Title: Arabidopsis thaliana At5g64730, Transducin/WD40 repeat-like superfamily protein

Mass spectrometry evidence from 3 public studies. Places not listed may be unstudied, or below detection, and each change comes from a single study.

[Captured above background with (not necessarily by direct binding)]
anti-GFP pull-downs from 5-day-old Arabidopsis thaliana seedlings; TML-AP-2μ-linker-GFP pull-down vs Col-0 control pull-down: 3.7× (n=3)
streptavidin pull-downs from 10-day-old Arabidopsis thaliana seedlings; ACINUS-TurboID vs TurboID-YFP control: quantified only in ACINUS-TurboID (n=3)
streptavidin pull-downs from biotin-treated Arabidopsis thaliana seedlings expressing TurboID fusions; TGH-TurboID pull-down vs YFP-TurboID control: 100× (n=3)